# LAMTOR1 (Equus caballus ragulator complex protein LAMTOR1 (LAMTOR1), mRNA.), Equus caballus

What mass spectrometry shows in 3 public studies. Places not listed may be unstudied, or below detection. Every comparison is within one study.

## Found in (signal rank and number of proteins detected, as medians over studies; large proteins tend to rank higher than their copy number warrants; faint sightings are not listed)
- left atrium: #1200 of 4500 (1 study)
- right ventricle: #1300 of 4600 (1 study)
- left ventricle: #1400 of 4500 (1 study)
- right atrium: #1500 of 4800 (1 study)
- myofibroblasts: #1300 of 3200 (1 study)
- deep digital flexor tendon: #2000 of 3900 (1 study)
- superficial digital flexor tendon: #2300 of 4600 (1 study)
- common digital extensor tendon: #2400 of 3800 (1 study)